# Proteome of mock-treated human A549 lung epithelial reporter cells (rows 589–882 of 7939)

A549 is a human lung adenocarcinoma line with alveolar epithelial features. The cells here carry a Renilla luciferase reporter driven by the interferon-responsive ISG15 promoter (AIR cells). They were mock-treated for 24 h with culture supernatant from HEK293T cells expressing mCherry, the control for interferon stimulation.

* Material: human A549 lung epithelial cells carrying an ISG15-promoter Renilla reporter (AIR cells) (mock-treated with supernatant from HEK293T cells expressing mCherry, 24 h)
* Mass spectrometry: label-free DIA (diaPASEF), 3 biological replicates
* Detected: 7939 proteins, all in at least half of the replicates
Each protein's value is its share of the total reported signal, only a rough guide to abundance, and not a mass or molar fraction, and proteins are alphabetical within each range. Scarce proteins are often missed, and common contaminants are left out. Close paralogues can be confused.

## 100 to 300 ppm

| gene name | name |
| --- | --- |
| AASDHPPT | L-aminoadipate-semialdehyde dehydrogenase-phosphopantetheinyl transferase |
| ABCF2 | ATP-binding cassette sub-family F member 2 |
| ACADM | Medium-chain specific acyl-CoA dehydrogenase, mitochondrial |
| ACO1 | Cytoplasmic aconitate hydratase |
| ACOT7 | Cytosolic acyl coenzyme A thioester hydrolase |
| ACOT9 | Acyl-coenzyme A thioesterase 9, mitochondrial |
| ACTR3 | Actin-related protein 3 |
| ADI1 | Acireductone dioxygenase |
| AKT1S1 | Proline-rich AKT1 substrate 1 |
| ALDH3B1 | Aldehyde dehydrogenase family 3 member B1 |
| ALDH7A1 | Alpha-aminoadipic semialdehyde dehydrogenase |
| ALDH9A1 | 4-trimethylaminobutyraldehyde dehydrogenase |
| ANXA11 | Annexin A11 |
| ANXA6 | Annexin A6 |
| ANXA7 | Annexin A7 |
| AP1M1 | AP-1 complex subunit mu-1 |
| AP1S1 | AP-1 complex subunit sigma-1A |
| AP2B1 | AP-2 complex subunit beta |
| AP2S1 | AP-2 complex subunit sigma |
| AP4S1 | AP-4 complex subunit sigma-1 |
| APMAP | Adipocyte plasma membrane-associated protein |
| ARCN1 | Coatomer subunit delta |
| ARHGAP1 | Rho GTPase-activating protein 1 |
| ARL3 | ADP-ribosylation factor-like protein 3 |
| ARPC1B | Actin-related protein 2/3 complex subunit 1B |
| ATL3 | Atlastin-3 |
| ATP1A1 | Sodium/potassium-transporting ATPase subunit alpha-1 |
| ATP5F1EP2 | ATP synthase subunit epsilon-like protein, mitochondrial |
| ATP5MG | ATP synthase F(0) complex subunit g, mitochondrial |
| ATP5MK | ATP synthase F(0) complex subunit k, mitochondrial |
| ATP5PD | ATP synthase peripheral stalk subunit d, mitochondrial |
| ATP6V1A | V-type proton ATPase catalytic subunit A |
| BET1 | BET1 homolog |
| BOLA2 | BolA-like protein 2 |
| BUD31 | Protein BUD31 homolog |
| CALU | Calumenin |
| CANX | Calnexin |
| CAPG | Macrophage-capping protein |
| CAPN1 | Calpain-1 catalytic subunit |
| CAPZB | F-actin-capping protein subunit beta |
| CCS | Copper chaperone for superoxide dismutase |
| CCT6A | T-complex protein 1 subunit zeta |
| CD9 | CD9 antigen |
| CDC37 | Hsp90 co-chaperone Cdc37 |
| CDV3 | Protein CDV3 homolog |
| CETN2 | Centrin-2 |
| CFAP58 | Cilia- and flagella-associated protein 58 |
| CHAC2 | Glutathione-specific gamma-glutamylcyclotransferase 2 |
| CHCHD3 | MICOS complex subunit MIC19 |
| CISD2 | CDGSH iron-sulfur domain-containing protein 2 |
| CLNS1A | Methylosome subunit pICln |
| CNDP2 | Cytosolic non-specific dipeptidase |
| CNP | 2',3'-cyclic-nucleotide 3'-phosphodiesterase |
| CNTN1 | Contactin-1 |
| COPZ1 | Coatomer subunit zeta-1 |
| COQ8B | Atypical kinase COQ8B, mitochondrial |
| COTL1 | Coactosin-like protein |
| COX20 | Cytochrome c oxidase assembly protein COX20, mitochondrial |
| COX4I1 | Cytochrome c oxidase subunit 4 isoform 1, mitochondrial |
| CPSF7 | Cleavage and polyadenylation specificity factor subunit 7 |
| CTPS1 | CTP synthase 1 |
| CTSL | Procathepsin L |
| CYP24A1 | 1,25-dihydroxyvitamin D(3) 24-hydroxylase, mitochondrial |
| CYRIB | CYFIP-related Rac1 interactor B |
| DBNL | Drebrin-like protein |
| DCTN2 | Dynactin subunit 2 |
| DDRGK1 | DDRGK domain-containing protein 1 |
| DDT | D-dopachrome decarboxylase |
| DDX3Y | ATP-dependent RNA helicase DDX3Y |
| DEK | Protein DEK |
| DERL1 | Derlin-1 |
| DLAT | Dihydrolipoyllysine-residue acetyltransferase component of pyruvate dehydrogenase complex, mitochondrial |
| DLST | Dihydrolipoyllysine-residue succinyltransferase component of 2-oxoglutarate dehydrogenase complex, mitochondrial |
| DNM3 | Dynamin-3 |
| DRG1 | Developmentally-regulated GTP-binding protein 1 |
| DTYMK | Thymidylate kinase |
| DYNC1H1 | Cytoplasmic dynein 1 heavy chain 1 |
| DYNLRB1 | Dynein light chain roadblock-type 1 |
| DYNLT1 | Dynein light chain Tctex-type 1 |
| ECHS1 | Enoyl-CoA hydratase, mitochondrial |
| EHD2 | EH domain-containing protein 2 |
| EI24 | Etoposide-induced protein 2.4 homolog |
| EIF1 | Eukaryotic translation initiation factor 1 |
| EIF2A | Eukaryotic translation initiation factor 2A |
| EIF3A | Eukaryotic translation initiation factor 3 subunit A |
| EIF3B | Eukaryotic translation initiation factor 3 subunit B |
| EIF3E | Eukaryotic translation initiation factor 3 subunit E |
| EIF3K | Eukaryotic translation initiation factor 3 subunit K |
| ELOB | Elongin-B |
| EMD | Emerin |
| EPRS1 | Bifunctional glutamate/proline--tRNA ligase |
| ERO1A | ERO1-like protein alpha |
| ESD | S-formylglutathione hydrolase |
| EWSR1 | RNA-binding protein EWS |
| EXOSC9 | Exosome complex component RRP45 |
| FADS2 | Acyl-CoA 6-desaturase |
| FH | Fumarate hydratase, mitochondrial |
| FLOT1 | Flotillin-1 |
| GARS1 | Glycine--tRNA ligase |
| GBE1 | 1,4-alpha-glucan-branching enzyme |
| GGCT | Gamma-glutamylcyclotransferase |
| GLOD4 | Glyoxalase domain-containing protein 4 |
| GLRX3 | Glutaredoxin-3 |
| GNAI1 | Guanine nucleotide-binding protein G(i) subunit alpha-1 |
| GNB1 | Guanine nucleotide-binding protein G(I)/G(S)/G(T) subunit beta-1 |
| GNB2 | Guanine nucleotide-binding protein G(I)/G(S)/G(T) subunit beta-2 |
| GNPNAT1 | Glucosamine 6-phosphate N-acetyltransferase |
| GRHPR | Glyoxylate reductase/hydroxypyruvate reductase |
| GRWD1 | Glutamate-rich WD repeat-containing protein 1 |
| GSTK1 | Glutathione S-transferase kappa 1 |
| H3C1 | Histone H3.1 |
| HDGF | Hepatoma-derived growth factor |
| HEBP1 | Heme-binding protein 1 |
| HEXB | Beta-hexosaminidase subunit beta |
| HEXIM1 | Protein HEXIM1 |
| HMGCS1 | Hydroxymethylglutaryl-CoA synthase, cytoplasmic |
| HNRNPAB | Heterogeneous nuclear ribonucleoprotein A/B |
| HNRNPD | Heterogeneous nuclear ribonucleoprotein D0 |
| HNRNPUL1 | Heterogeneous nuclear ribonucleoprotein U-like protein 1 |
| HTATIP2 | Protein HTATIP2 |
| IAH1 | Isoamyl acetate-hydrolyzing esterase 1 homolog |
| IARS1 | Isoleucine--tRNA ligase, cytoplasmic |
| IARS2 | Isoleucine--tRNA ligase, mitochondrial |
| IDH2 | Isocitrate dehydrogenase [NADP], mitochondrial |
| IDH3A | Isocitrate dehydrogenase [NAD] subunit alpha, mitochondrial |
| IFT27 | Intraflagellar transport protein 27 homolog |
| IGBP1 | Immunoglobulin-binding protein 1 |
| IMP3 | U3 small nucleolar ribonucleoprotein protein IMP3 |
| IST1 | IST1 homolog |
| JUND | Transcription factor JunD |
| KGD4 | Alpha-ketoglutarate dehydrogenase component 4 |
| KIF5B | Kinesin-1 heavy chain |
| KRT19 | Keratin, type I cytoskeletal 19 |
| LMNB1 | Lamin-B1 |
| LRRC47 | Leucine-rich repeat-containing protein 47 |
| LSM4 | U6 snRNA-associated Sm-like protein LSm4 |
| LYPLA1 | Acyl-protein thioesterase 1 |
| MACROH2A1 | Core histone macro-H2A.1 |
| MAGOHB | Protein mago nashi homolog 2 |
| MAGT1 | Dolichyl-diphosphooligosaccharide--protein glycosyltransferase subunit MAGT1 |
| MAP4 | Microtubule-associated protein 4 |
| MARS1 | Methionine--tRNA ligase, cytoplasmic |
| MCM2 | DNA replication licensing factor MCM2 |
| MCM7 | DNA replication licensing factor MCM7 |
| MEMO1 | Protein MEMO1 |
| METAP2 | Methionine aminopeptidase 2 |
| MGST2 | Microsomal glutathione S-transferase 2 |
| MPG | DNA-3-methyladenine glycosylase |
| MRPL13 | Large ribosomal subunit protein uL13m |
| MRPL15 | Large ribosomal subunit protein uL15m |
| MRPL18 | Large ribosomal subunit protein uL18m |
| MRPL39 | Large ribosomal subunit protein mL39 |
| MRPL46 | Large ribosomal subunit protein mL46 |
| MRPS22 | Small ribosomal subunit protein mS22 |
| MRPS7 | Small ribosomal subunit protein uS7m |
| MUC13 | Mucin-13 |
| MVP | Major vault protein |
| MYADM | Myeloid-associated differentiation marker |
| MYL6 | Myosin light polypeptide 6 |
| MYOF | Myoferlin |
| NCEH1 | Neutral cholesterol ester hydrolase 1 |
| NDUFB10 | NADH dehydrogenase [ubiquinone] 1 beta subcomplex subunit 10 |
| NDUFS2 | NADH dehydrogenase [ubiquinone] iron-sulfur protein 2, mitochondrial |
| NFU1 | NFU1 iron-sulfur cluster scaffold homolog, mitochondrial |
| NME3 | Nucleoside diphosphate kinase 3 |
| NRAS | GTPase NRas |
| NUBP2 | Cytosolic Fe-S cluster assembly factor NUBP2 |
| NUDT1 | Oxidized purine nucleoside triphosphate hydrolase |
| NUDT21 | Cleavage and polyadenylation specificity factor subunit 5 |
| NUP35 | Nucleoporin NUP35 |
| OAT | Ornithine aminotransferase, mitochondrial |
| OCIAD1 | OCIA domain-containing protein 1 |
| PAIP1 | Polyadenylate-binding protein-interacting protein 1 |
| PARK7 | Parkinson disease protein 7 |
| PARP1 | Poly [ADP-ribose] polymerase 1 |
| PBK | Lymphokine-activated killer T-cell-originated protein kinase |
| PCBD1 | Pterin-4-alpha-carbinolamine dehydratase |
| PCBP2 | Poly(rC)-binding protein 2 |
| PDCD10 | Programmed cell death protein 10 |
| PDE6D | Retinal rod rhodopsin-sensitive cGMP 3',5'-cyclic phosphodiesterase subunit delta |
| PLA2G4A | Cytosolic phospholipase A2 |
| PLS3 | Plastin-3 |
| PMVK | Phosphomevalonate kinase |
| PNP | Purine nucleoside phosphorylase |
| POLDIP3 | Polymerase delta-interacting protein 3 |
| POU2F1 | POU domain, class 2, transcription factor 1 |
| PPIL1 | Peptidyl-prolyl cis-trans isomerase-like 1 |
| PPP1R14A | Protein phosphatase 1 regulatory subunit 14A |
| PPP2CA | Serine/threonine-protein phosphatase 2A catalytic subunit alpha isoform |
| PRKDC | DNA-dependent protein kinase catalytic subunit |
| PRNP | Major prion protein |
| PRPF19 | Pre-mRNA-processing factor 19 |
| PRPS1 | Ribose-phosphate pyrophosphokinase 1 |
| PSMA3 | Proteasome subunit alpha type-3 |
| PSMB6 | Proteasome subunit beta type-6 |
| PSMC1 | 26S proteasome regulatory subunit 4 |
| PSMC2 | 26S proteasome regulatory subunit 7 |
| PSMC4 | 26S proteasome regulatory subunit 6B |
| PSMC5 | 26S proteasome regulatory subunit 8 |
| PSMD10 | 26S proteasome non-ATPase regulatory subunit 10 |
| PSMD11 | 26S proteasome non-ATPase regulatory subunit 11 |
| PSMD13 | 26S proteasome non-ATPase regulatory subunit 13 |
| PSMD3 | 26S proteasome non-ATPase regulatory subunit 3 |
| PSMD6 | 26S proteasome non-ATPase regulatory subunit 6 |
| PSMD9 | 26S proteasome non-ATPase regulatory subunit 9 |
| PTMS | Parathymosin |
| PUF60 | Poly(U)-binding-splicing factor PUF60 |
| PVR | Poliovirus receptor |
| PYCR1 | Pyrroline-5-carboxylate reductase 1, mitochondrial |
| PYGB | Glycogen phosphorylase, brain form |
| QARS1 | Glutamine--tRNA ligase |
| QKI | KH domain-containing RNA-binding protein QKI |
| RAB18 | Ras-related protein Rab-18 |
| RAB1B | Ras-related protein Rab-1B |
| RAB3B | Ras-related protein Rab-3B |
| RAB5C | Ras-related protein Rab-5C |
| RAE1 | mRNA export factor RAE1 |
| RALYL | RNA-binding Raly-like protein |
| RBFOX3 | RNA binding protein fox-1 homolog 3 |
| RBM4 | RNA-binding protein 4 |
| RDH10 | Retinol dehydrogenase 10 |
| RING1 | E3 ubiquitin-protein ligase RING1 |
| RNPEP | Aminopeptidase B |
| RPL19 | Large ribosomal subunit protein eL19 |
| RPL36A | Large ribosomal subunit protein eL42 |
| RPL7L1 | Ribosomal protein uL30-like |
| RPN1 | Dolichyl-diphosphooligosaccharide--protein glycosyltransferase subunit 1 |
| RPS7 | Small ribosomal subunit protein eS7 |
| RRP1 | Ribosomal RNA processing protein 1 homolog A |
| S100A11 | Protein S100-A11 |
| SARS2 | Serine--tRNA ligase, mitochondrial |
| SEC23A | Protein transport protein Sec23A |
| SEC61B | Protein transport protein Sec61 subunit beta |
| SF3B3 | Splicing factor 3B subunit 3 |
| SFXN1 | Sideroflexin-1 |
| SKP1 | S-phase kinase-associated protein 1 |
| SLC25A1 | Tricarboxylate transport protein, mitochondrial |
| SLC25A11 | Mitochondrial 2-oxoglutarate/malate carrier protein |
| SLC2A1 | Solute carrier family 2, facilitated glucose transporter member 1 |
| SLC39A14 | Metal cation symporter ZIP14 |
| SLC67A1 | Solute carrier family 67 member A1 |
| SMAP1 | Stromal membrane-associated protein 1 |
| SMARCE1 | SWI/SNF-related matrix-associated actin-dependent regulator of chromatin subfamily E member 1 |
| SNRPA1 | U2 small nuclear ribonucleoprotein A' |
| SNRPD2 | Small nuclear ribonucleoprotein Sm D2 |
| SNU13 | NHP2-like protein 1 |
| SNX1 | Sorting nexin-1 |
| SNX2 | Sorting nexin-2 |
| SPCS2 | Signal peptidase complex subunit 2 |
| SPPL2A | Signal peptide peptidase-like 2A |
| SPTAN1 | Spectrin alpha chain, non-erythrocytic 1 |
| SPTBN1 | Spectrin beta chain, non-erythrocytic 1 |
| SQOR | Sulfide:quinone oxidoreductase, mitochondrial |
| SRSF1 | Serine/arginine-rich splicing factor 1 |
| SSBP1 | Single-stranded DNA-binding protein, mitochondrial |
| ST13 | Hsc70-interacting protein |
| STRAP | Serine-threonine kinase receptor-associated protein |
| SUB1 | Activated RNA polymerase II transcriptional coactivator p15 |
| SUCLA2 | Succinate--CoA ligase [ADP-forming] subunit beta, mitochondrial |
| SULT2B1 | Sulfotransferase 2B1 |
| SURF4 | Surfeit locus protein 4 |
| SZRD1 | SUZ RNA-binding domain-containing |
| TACO1 | Translational activator of cytochrome c oxidase 1 |
| TARS1 | Threonine--tRNA ligase 1, cytoplasmic |
| TBCE | Tubulin-specific chaperone E |
| TFRC | Transferrin receptor protein 1 |
| THRAP3 | Thyroid hormone receptor-associated protein 3 |
| TIMM13 | Mitochondrial import inner membrane translocase subunit Tim13 |
| TLN1 | Talin-1 |
| TMED7 | Transmembrane emp24 domain-containing protein 7 |
| TMX1 | Thioredoxin-related transmembrane protein 1 |
| TMX2 | Thioredoxin-related transmembrane protein 2 |
| TOMM34 | Mitochondrial import receptor subunit TOM34 |
| TPM3 | Tropomyosin alpha-3 chain |
| TPPP3 | Tubulin polymerization-promoting protein family member 3 |
| TRAP1 | Heat shock protein 75 kDa, mitochondrial |
| TRNT1 | CCA tRNA nucleotidyltransferase 1, mitochondrial |
| TTC9C | Tetratricopeptide repeat protein 9C |
| U2AF2 | Splicing factor U2AF 65 kDa subunit |
| UBA3 | NEDD8-activating enzyme E1 catalytic subunit |
| UBA5 | Ubiquitin-like modifier-activating enzyme 5 |
| UBE2I | SUMO-conjugating enzyme UBC9 |
| UCK2 | Uridine-cytidine kinase 2 |
| UGGT1 | UDP-glucose:glycoprotein glucosyltransferase 1 |
| UQCRQ | Cytochrome b-c1 complex subunit 8 |
| VARS1 | Valine--tRNA ligase |
| VPS29 | Vacuolar protein sorting-associated protein 29 |
| WASHC3 | WASH complex subunit 3 |
| Y-FGCZCont00350 |  |
| YARS2 | Tyrosine--tRNA ligase, mitochondrial |
| YBX1 | Y-box-binding protein 1 |
| YWHAH | 14-3-3 protein eta |
| ZC3HAV1 | Zinc finger CCCH-type antiviral protein 1 |
| ZNF428 | Zinc finger protein 428 |